# YBR137W, UPF0303 protein YBR137W, Saccharomyces cerevisiae

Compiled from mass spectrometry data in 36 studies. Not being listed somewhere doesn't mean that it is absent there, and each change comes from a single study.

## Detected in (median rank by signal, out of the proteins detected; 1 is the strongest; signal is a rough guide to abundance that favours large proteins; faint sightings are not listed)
• cultured cells  no. 1600 of 3300 (34 studies, middle half 1400 to 1800)
• colonies  no. 1600 of 2500 (1 study)

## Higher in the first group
• rpn4 deletion vs wild type, both untreated — wild-type Saccharomyces cerevisiae cells grown in SCD medium — quantified only in rpn4 untreated (n=4)
• desiccated and rehydrated soluble fraction vs total lysate — clarified lysate of Saccharomyces cerevisiae BY4742 cells from log-phase culture — 1.5x (n=3)

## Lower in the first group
• tunicamycin (4 h) vs untreated, in rpn4 deletion cells — wild-type Saccharomyces cerevisiae cells grown in SCD medium — 3.6x (n=4)